**Rattus norvegicus Tensin 3 (Tns3)**

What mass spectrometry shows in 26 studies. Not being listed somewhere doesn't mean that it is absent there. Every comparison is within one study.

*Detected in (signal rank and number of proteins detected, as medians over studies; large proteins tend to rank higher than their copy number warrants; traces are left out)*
- biotube graft [no. 450 of 1600 (1 study)]
- lung [no. 1100 of 7600 (2 studies, 1000 to 1200)]
- oligodendrocyte precursor cells [no. 880 of 3400 (1 study)]
- INS-1E cells [no. 1800 of 10000 (1 study)]
- glomerulus [no. 1500 of 6200 (1 study)]
- submandibular gland [no. 1800 of 4700 (1 study)]
- prostate [no. 1800 of 3900 (1 study)]
- cerebellum molecular layer [no. 2100 of 5100 (1 study)]
- bone marrow mesenchymal stromal cells [no. 2700 of 7300 (1 study)]
- kidney [no. 2800 of 7300 (3 studies, 2800 to 3000)]
- cerebellar white matter [no. 2400 of 4900 (1 study)]
- INS-1 cells [no. 2500 of 5000 (1 study)]
- spinal cord [no. 2900 of 6700 (2 studies, 1400 to 4400)]
- trigeminal ganglion [no. 2600 of 4800 (1 study)]
- kidney tubules [no. 3000 of 5900 (1 study)]
- hippocampus [no. 3200 of 6800 (4 studies, 2900 to 3700)]
- left atrium [no. 3000 of 5600 (1 study)]
- right atrium [no. 3200 of 5700 (1 study)]
- cardiomyocytes [no. 3200 of 5500 (1 study)]
- right ventricle [no. 3300 of 5300 (1 study)]
- left ventricle [no. 3300 of 5400 (1 study)]
- testis [no. 3600 of 5600 (1 study)]
- heart primordium [no. 4100 of 7200 (1 study)]
- neurointermediate lobe of pituitary [no. 4400 of 7400 (2 studies, 3900 to 5000)]

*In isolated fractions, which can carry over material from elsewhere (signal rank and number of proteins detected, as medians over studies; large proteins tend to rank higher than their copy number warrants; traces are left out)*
- INS-1E cells, cytoplasm [no. 970 of 6800 (1 study)]

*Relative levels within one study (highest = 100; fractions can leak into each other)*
- lung 100, kidney 31, testis 20
- fractions of INS-1E cells: cytoplasm 100, whole 39, nucleus 8, membranes 5

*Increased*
- NHE6 knockout vs wild type, in hippocampus of 8.5-month-old male rats: 1.4-fold (n=7)
- Tbx18 transduction vs GFP transduction, in neonatal rat ventricular myocytes in culture: 1.4-fold (n=5)

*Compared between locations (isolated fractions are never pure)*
- cytoplasm vs total lysate, in Rattus norvegicus INS-1E cells: 2-fold higher (n=3)
- membrane fraction vs total lysate, in Rattus norvegicus INS-1E cells: 9.4-fold lower (n=3)
- nucleus vs total lysate, in Rattus norvegicus INS-1E cells: 5.4-fold lower (n=3)
- tubules vs glomeruli, after ex vivo perifusion, in Rattus norvegicus: 3.2-fold lower (n=3)
- lung vs kidney, in Rattus norvegicus: 3-fold higher (n=4)
- testis vs kidney, in Rattus norvegicus: 1.5-fold lower (n=4)